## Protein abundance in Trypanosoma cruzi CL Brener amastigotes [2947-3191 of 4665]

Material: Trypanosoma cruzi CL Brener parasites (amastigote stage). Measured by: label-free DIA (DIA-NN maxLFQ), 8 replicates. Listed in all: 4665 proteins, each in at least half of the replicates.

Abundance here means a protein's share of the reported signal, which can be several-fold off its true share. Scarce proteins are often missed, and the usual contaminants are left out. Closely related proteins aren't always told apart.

Tc00.1047053510947.40, Arginase, putative | 31 ppm
Tc00.1047053508175.110, Damage-control phosphatase ARMT1-like metal-binding domain-containing protein | 31 ppm
Tc00.1047053511753.20, Class I nuclease-like protein, putative | 31 ppm
Tc00.1047053504153.150, Unc104-like kinesin, putative | 31 ppm
Tc00.1047053508241.104, Uncharacterized protein | 31 ppm
Tc00.1047053508207.100, 60S ribosomal protein L7, putative | 31 ppm
Tc00.1047053510965.29, SET domain-containing protein | 31 ppm
Tc00.1047053510531.20, Uncharacterized protein | 31 ppm
Tc00.1047053509537.70, Uncharacterized protein | 31 ppm
Tc00.1047053503671.30, Leucine-rich repeat protein, putative | 31 ppm
Tc00.1047053511523.10, GTPase activating protein of Rab-like GTPase, putative | 31 ppm
Tc00.1047053506661.110, Small-subunit processome Utp12 domain-containing protein | 31 ppm
Tc00.1047053508637.114, Histone deacetylase | 31 ppm
Tc00.1047053508975.20, Bms1-type G domain-containing protein | 31 ppm
EB1, End-binding protein 1 | 31 ppm
Tc00.1047053510669.9, Gim5A protein | 31 ppm
Tc00.1047053509777.100, Ubiquitin-activating enzyme, putative | 31 ppm
Tc00.1047053508213.40, RRM domain-containing protein | 31 ppm
Tc00.1047053508927.20, ABC transporter domain-containing protein | 31 ppm
Tc00.1047053503893.170, Uncharacterized protein | 31 ppm
Tc00.1047053508211.70, ApaG domain-containing protein | 31 ppm
Tc00.1047053509213.130, Autophagocytosis associated protein, putative | 31 ppm
Tc00.1047053511761.70, Uncharacterized protein | 31 ppm
Tc00.1047053511807.260, DUF7883 domain-containing protein | 31 ppm
Tc00.1047053506357.140, Periodic tryptophan protein 2, putative | 31 ppm
Tc00.1047053510241.120, Peptide deformylase | 31 ppm
Tc00.1047053510859.30, Uncharacterized protein | 31 ppm
Tc00.1047053510531.10, UDP-galactose transporter | 31 ppm
Tc00.1047053508277.320, EF-hand domain-containing protein | 31 ppm
Tc00.1047053510635.50, Zinc-binding phosphatase, putative | 31 ppm
Tc00.1047053511019.120, Uncharacterized protein | 31 ppm
Tc00.1047053510291.30, Protein phosphatase 2C-like, putative | 31 ppm
Tc00.1047053506357.110, 30S ribosomal protein S8 | 31 ppm
Tc00.1047053510723.29, 1-acyl-sn-glycerol-3-phosphate acyltransferase, putative | 31 ppm
Tc00.1047053506831.60, Uncharacterized protein | 31 ppm
Tc00.1047053511859.30, Uncharacterized protein | 31 ppm
Tc00.1047053510039.40, Nitrilase, putative | 31 ppm
Tc00.1047053507513.80, ISWI complex protein | 31 ppm
Tc00.1047053510895.9, Mannosyl-oligosaccharide glucosidase | 31 ppm
Tc00.1047053509803.40, 5-oxoprolinase, putative | 31 ppm
Tc00.1047053506679.50, RNA helicase | 31 ppm
Tc00.1047053509455.130, EF-hand domain-containing family member C2 | 31 ppm
Tc00.1047053508999.10, DnaJ chaperone protein, putative | 31 ppm
Tc00.1047053504035.90, Translation initiation factor IF-2, putative | 31 ppm
Tc00.1047053511423.160, RWD domain-containing protein | 30 ppm
Tc00.1047053511511.50, C2H2-type domain-containing protein | 30 ppm
Tc00.1047053510065.40, Uncharacterized protein | 30 ppm
Tc00.1047053506563.210, Calpain-like cysteine peptidase, putative | 30 ppm
Tc00.1047053510221.20, Uncharacterized protein | 30 ppm
Tc00.1047053508737.154, Uncharacterized protein | 30 ppm
Tc00.1047053506795.50, Poly(A) polymerase | 30 ppm
Tc00.1047053508831.60, Sodium/sulphate symporter, putative | 30 ppm
Tc00.1047053506529.120, Uncharacterized protein | 30 ppm
Tc00.1047053510183.20, Dipeptidyl-peptidase 8-like serine peptidase, putative | 30 ppm
Tc00.1047053511439.100, p-nitrophenylphosphatase, putative | 30 ppm
Tc00.1047053508173.110, Cysteine protease, putative | 30 ppm
Tc00.1047053507023.200, Queuine tRNA-ribosyltransferase, putative | 30 ppm
Tc00.1047053506773.130, Pumilio-repeat, RNA-binding protein, putative | 30 ppm
Tc00.1047053506985.10, NAD-dependent epimerase/dehydratase domain-containing protein | 30 ppm
Tc00.1047053509153.60, Lipin, putative | 30 ppm
Tc00.1047053510347.20, ATP-grasp domain-containing protein | 30 ppm
Tc00.1047053509109.130, Protein tyrosine phosphatase PRL-1 | 30 ppm
Tc00.1047053506001.90, Retrotransposon hot spot (RHS) protein, putative | 30 ppm
Tc00.1047053511211.70, Cytochrome oxidase assembly protein, putative | 30 ppm
Tc00.1047053507277.10, Small GTP-binding rab protein | 30 ppm
Tc00.1047053508637.69, Uncharacterized protein | 30 ppm
Tc00.1047053511189.90, Uncharacterized protein | 30 ppm
Tc00.1047053510241.10, PDZ domain-containing protein | 30 ppm
Tc00.1047053506303.70, MYND-type domain-containing protein | 30 ppm
Tc00.1047053503925.50, Uncharacterized protein | 30 ppm
Tc00.1047053507991.10, Uncharacterized protein | 30 ppm
Tc00.1047053509937.50, Uncharacterized protein | 30 ppm
Tc00.1047053504431.30, Present in the outer mitochondrial membrane proteome 25 | 30 ppm
Tc00.1047053506863.50, Ribosomal RNA processing protein 45, putative | 30 ppm
Tc00.1047053510747.26, Uncharacterized protein | 30 ppm
Tc00.1047053511283.190, U2 small nuclear ribonucleoprotein 40k Da, putative | 30 ppm
Tc00.1047053504153.250, Present in the outer mitochondrial membrane proteome 11 | 30 ppm
Tc00.1047053508461.360, Uncharacterized protein | 30 ppm
Tc00.1047053508857.80, mRNA 5'-phosphatase | 30 ppm
Tc00.1047053506739.30, Uncharacterized protein | 30 ppm
Tc00.1047053511871.90, Flagellar attachment zone protein 1 conserved domain-containing protein | 30 ppm
Tc00.1047053508153.590, START domain-containing protein 10 | 30 ppm
Tc00.1047053511421.20, Uncharacterized protein | 30 ppm
Tc00.1047053511293.20, RNA helicase | 30 ppm
Tc00.1047053510187.394, PARP-type domain-containing protein | 30 ppm
Tc00.1047053506791.50, DUF4139 domain-containing protein | 30 ppm
Tc00.1047053510303.230, peptidyl-tRNA hydrolase | 30 ppm
Tc00.1047053511287.170, t-SNARE coiled-coil homology domain-containing protein | 30 ppm
Tc00.1047053511055.20, Retrotransposon hot spot (RHS) protein, putative | 30 ppm
Tc00.1047053507765.120, Serine incorporator | 30 ppm
Tc00.1047053511395.20, CDP-diacylglycerol--glycerol-3-phosphate 3-phosphatidyltransferase | 30 ppm
Tc00.1047053506479.67, Uncharacterized protein | 30 ppm
Tc00.1047053509153.40, Uncharacterized protein | 30 ppm
Tc00.1047053509965.330, DUF4139 domain-containing protein | 30 ppm
Tc00.1047053507023.210, Ubiquitin-like domain-containing protein | 30 ppm
Tc00.1047053508479.260, PCI domain-containing protein | 30 ppm
Tc00.1047053505073.10, Uncharacterized protein | 30 ppm
Tc00.1047053511743.30, Uncharacterized protein | 29 ppm
Tc00.1047053506313.10, Retrotransposon hot spot (RHS) protein, putative | 29 ppm
Tc00.1047053506229.40, Leucine-rich repeat protein, putative | 29 ppm
Tc00.1047053508357.40, ubiquitinyl hydrolase 1 | 29 ppm
Tc00.1047053508411.60, Exonuclease domain-containing protein | 29 ppm
Tc00.1047053511585.160, Uncharacterized protein | 29 ppm
Tc00.1047053506789.290, Uncharacterized protein | 29 ppm
Tc00.1047053510649.24, Membrane associated protein, putative | 29 ppm
Tc00.1047053506419.40, RING-type domain-containing protein | 29 ppm
Tc00.1047053503865.60, Uncharacterized protein | 29 ppm
Tc00.1047053504797.10, Acidocalcisomal exopolyphosphatase, putative | 29 ppm
Tc00.1047053507275.30, Uncharacterized protein | 29 ppm
Tc00.1047053510303.70, ODAD1 central coiled coil region domain-containing protein | 29 ppm
Tc00.1047053506681.50, Uncharacterized protein | 29 ppm
Tc00.1047053507019.30, Ribosome biogenesis regulatory protein | 29 ppm
Tc00.1047053509789.50, Rab-like GTPase activating protein, putative | 29 ppm
Tc00.1047053503917.40, B30.2/SPRY domain-containing protein | 29 ppm
Tc00.1047053507027.50, Present in the outer mitochondrial membrane proteome 31 | 29 ppm
Tc00.1047053506925.390, MP44, putative | 29 ppm
Tc00.1047053511003.210, hydroxyacylglutathione hydrolase | 29 ppm
Tc00.1047053506375.60, tryptophan--tRNA ligase | 29 ppm
Tc00.1047053508439.30, Regulator of chromosome condensation 1-like protein | 29 ppm
Tc00.1047053509591.30, Ras-family member, GTP-binding protein, putative | 29 ppm
Tc00.1047053508441.80, Mitochondrial processing peptidase alpha subunit, putative | 29 ppm
Tc00.1047053506155.80, Uncharacterized protein | 29 ppm
Tc00.1047053504103.80, U3 small nucleolar RNA-associated protein 18 | 29 ppm
Tc00.1047053510659.180, Uncharacterized protein | 29 ppm
Tc00.1047053509999.80, Uncharacterized protein | 29 ppm
Tc00.1047053511731.24, Uncharacterized protein | 29 ppm
Tc00.1047053507997.60, CNH domain-containing protein | 29 ppm
Tc00.1047053506959.80, FAM13A-like domain-containing protein | 29 ppm
Tc00.1047053507129.30, Delta(14)-sterol reductase | 29 ppm
Tc00.1047053506985.20, Uncharacterized protein | 29 ppm
Tc00.1047053509733.10, Uncharacterized protein | 29 ppm
Tc00.1047053508779.50, Prokaryotic-type class I peptide chain release factors domain-containing protein | 29 ppm
Tc00.1047053507641.140, Probable eukaryotic initiation factor 4A | 29 ppm
Tc00.1047053508479.216, Uncharacterized protein | 29 ppm
Tc00.1047053506127.150, BRO1 domain-containing protein | 29 ppm
Tc00.1047053507213.30, Potassium voltage-gated channel, putative | 29 ppm
Tc00.1047053508911.20, J domain-containing protein | 29 ppm
Tc00.1047053503493.10, UTP-monosaccharide-1-phosphate uridylyltransferase | 29 ppm
Tc00.1047053506257.60, GPN-loop GTPase | 29 ppm
Tc00.1047053508273.60, PRP1 splicing factor N-terminal domain-containing protein | 29 ppm
Tc00.1047053510731.40, Katanin, putative | 29 ppm
Tc00.1047053510091.30, Uncharacterized protein | 29 ppm
Tc00.1047053510345.40, Paraquat-inducible protein A | 29 ppm
Tc00.1047053510423.40, RNA-binding protein NOB1 | 29 ppm
Tc00.1047053507641.40, Uncharacterized protein | 29 ppm
Tc00.1047053504057.50, Ubiquitin-like domain-containing protein | 29 ppm
Tc00.1047053508277.360, Ubiquitin hydrolase, putative | 29 ppm
Tc00.1047053507849.70, Uncharacterized protein | 29 ppm
Tc00.1047053506925.380, Uncharacterized protein | 28 ppm
Tc00.1047053511725.210, Septum formation protein MAF | 28 ppm
Tc00.1047053507011.180, LEM3 (Ligand-effect modulator 3) family / CDC50 family | 28 ppm
Tc00.1047053510525.120, AAA+ ATPase domain-containing protein | 28 ppm
Tc00.1047053507583.40, NLE domain-containing protein | 28 ppm
Tc00.1047053511285.30, Uncharacterized protein | 28 ppm
Tc00.1047053511389.50, Uncharacterized protein | 28 ppm
Tc00.1047053507047.80, Zinc-finger protein ZPR1, putative | 28 ppm
Tc00.1047053506789.240, Uncharacterized protein | 28 ppm
Tc00.1047053510515.100, Coronin | 28 ppm
Tc00.1047053506915.30, Uncharacterized protein | 28 ppm
Tc00.1047053509747.50, Uncharacterized protein | 28 ppm
Tc00.1047053507083.50, Uncharacterized protein | 28 ppm
Tc00.1047053504035.60, Uncharacterized protein | 28 ppm
Tc00.1047053508961.20, EMG1/NEP1 methyltransferase | 28 ppm
Tc00.1047053503631.9, Uncharacterized protein | 28 ppm
Tc00.1047053505051.20, Checkpoint protein | 28 ppm
Tc00.1047053503703.10, UBA domain-containing protein | 28 ppm
Tc00.1047053506175.90, Uncharacterized protein | 28 ppm
Tc00.1047053508153.850, Uncharacterized protein | 28 ppm
Tc00.1047053508173.84, Uncharacterized protein | 28 ppm
Tc00.1047053510323.20, Uncharacterized protein | 28 ppm
Tc00.1047053508461.146, Uncharacterized protein | 28 ppm
Tc00.1047053507389.30, Uncharacterized protein | 28 ppm
Tc00.1047053503653.50, Histone deacetylase, putative | 28 ppm
Tc00.1047053510769.30, U3 small nucleolar RNA-associated protein 6 N-terminal domain-containing protein | 28 ppm
Tc00.1047053504449.14, Uncharacterized protein | 28 ppm
Tc00.1047053507809.80, Uncharacterized protein | 28 ppm
Tc00.1047053507057.4, Myosin heavy chain, putative | 28 ppm
Tc00.1047053509059.30, Calcium-binding protein, putative | 28 ppm
Tc00.1047053511571.49, Nucleoside phosphatase, putative | 28 ppm
Tc00.1047053507089.180, MYND-type domain-containing protein | 28 ppm
Tc00.1047053508973.60, Uncharacterized protein | 28 ppm
Tc00.1047053511577.130, Poly(A) export protein, putative | 28 ppm
Tc00.1047053504021.70, Uncharacterized protein | 28 ppm
Tc00.1047053507129.10, Actin 2, putative | 28 ppm
Tc00.1047053508693.160, LicD/FKTN/FKRP nucleotidyltransferase domain-containing protein | 28 ppm
Tc00.1047053510087.80, Uncharacterized protein | 28 ppm
Tc00.1047053509683.50, Calmodulin, putative | 28 ppm
Tc00.1047053506963.80, Nucleoporin | 28 ppm
Tc00.1047053506933.80, DNA-directed RNA polymerases I, II, and III subunit RPABC3 | 27 ppm
Tc00.1047053511927.30, Uncharacterized protein | 27 ppm
Tc00.1047053511127.100, Vacuolar transporter chaperone complex subunit 4 | 27 ppm
Tc00.1047053503689.10, Small GTP-binding protein Rab7, putative | 27 ppm
Tc00.1047053507047.70, Uncharacterized protein | 27 ppm
Tc00.1047053510329.140, CCHC-type domain-containing protein | 27 ppm
Tc00.1047053510609.80, Uncharacterized protein | 27 ppm
Tc00.1047053511491.80, Mitogen-activated protein kinase | 27 ppm
Tc00.1047053506729.90, 60S ribosomal export protein NMD3 | 27 ppm
Tc00.1047053509937.210, Transmembrane protein | 27 ppm
Tc00.1047053508461.150, 5'-deoxynucleotidase | 27 ppm
Tc00.1047053507949.50, Uncharacterized protein | 27 ppm
Tc00.1047053511803.50, Uncharacterized protein | 27 ppm
Tc00.1047053510323.120, Kinesin, putative | 27 ppm
Tc00.1047053504079.6, Selenide, water dikinase | 27 ppm
Tc00.1047053504129.30, Manganese/iron superoxide dismutase C-terminal domain-containing protein | 27 ppm
Tc00.1047053508397.30, SPFH domain / Band 7 family protein, putative | 27 ppm
Tc00.1047053507941.10, LysM domain-containing protein | 27 ppm
Tc00.1047053508409.110, Uncharacterized protein | 27 ppm
Tc00.1047053508891.50, Uncharacterized protein | 27 ppm
Tc00.1047053503575.60, Protein kinase, putative | 27 ppm
Tc00.1047053459199.10, Retrotransposon hot spot (RHS) protein, putative | 27 ppm
Tc00.1047053504045.120, Uncharacterized protein | 27 ppm
Tc00.1047053507023.120, Aldehyde dehydrogenase | 27 ppm
Tc00.1047053506477.10, Cytochrome c oxidase assembly factor, putative | 27 ppm
Tc00.1047053510289.30, Phosphatidylinositol-4-phosphate 5-kinase, putative | 27 ppm
Tc00.1047053506289.50, Uncharacterized protein | 27 ppm
Tc00.1047053508211.30, DAGKc domain-containing protein | 27 ppm
Tc00.1047053507777.20, Uncharacterized protein | 27 ppm
Tc00.1047053508981.30, Glutaredoxin domain-containing protein | 27 ppm
Tc00.1047053506147.150, PIH1 domain-containing protein 1 | 27 ppm
Tc00.1047053509151.50, Condensin complex subunit 2 | 27 ppm
Tc00.1047053511633.20, Uncharacterized protein | 27 ppm
Tc00.1047053511283.210, Uncharacterized protein | 27 ppm
Tc00.1047053506201.110, CCAAT-binding factor domain-containing protein | 27 ppm
Tc00.1047053508207.194, Uncharacterized protein | 27 ppm
Tc00.1047053504163.110, N-acetyltransferase subunit Nat1, putative | 27 ppm
Tc00.1047053508153.40, Glycerol-3-phosphate dehydrogenase NAD-dependent N-terminal domain-containing protein | 27 ppm
Tc00.1047053509029.30, Phospholipid/glycerol acyltransferase domain-containing protein | 27 ppm
Tc00.1047053504035.130, EF hand | 27 ppm
Tc00.1047053507083.30, DNA-(apurinic or apyrimidinic site) endonuclease | 27 ppm
Tc00.1047053507787.20, Nucleolar complex protein 2 | 27 ppm
Tc00.1047053503565.10, FH2 domain-containing protein | 27 ppm
Tc00.1047053507939.30, Membrane protein YIP1 | 27 ppm
Tc00.1047053504147.320, Pre-mRNA-splicing factor Syf1-like N-terminal HAT-repeats domain-containing protein | 27 ppm
Tc00.1047053503897.30, ZC3H15/TMA46 family C-terminal domain-containing protein | 27 ppm
Tc00.1047053509599.50, Uncharacterized protein | 27 ppm
Tc00.1047053503677.10, mannose-6-phosphate isomerase | 27 ppm
Tc00.1047053506883.69, c-Myc-binding protein | 27 ppm
Tc00.1047053506227.220, Uncharacterized protein | 27 ppm
Tc00.1047053503929.20, Ribosomal protein L13, putative | 27 ppm
Tc00.1047053510975.40, Transcription elongation factor SPT6 | 26 ppm
Tc00.1047053511285.40, Uncharacterized protein | 26 ppm
Tc00.1047053504253.20, CTLH domain-containing protein | 26 ppm
Tc00.1047053504055.40, Acyltransferase, putative | 26 ppm
Tc00.1047053407477.50, Cytochrome c oxidase VIII (COX VIII), putative | 26 ppm
Tc00.1047053503425.20, Glutaredoxin-like protein, putative | 26 ppm